Title: Homoveratric acid

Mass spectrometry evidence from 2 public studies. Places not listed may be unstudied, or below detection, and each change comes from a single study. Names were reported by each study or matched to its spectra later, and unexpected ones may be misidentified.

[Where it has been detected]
- urine (Homo sapiens); 1 study
- blood serum (Mus musculus); 1 study
- extensor digitorum longus muscle (Mus musculus); 1 study
- soleus muscle (Mus musculus); 1 study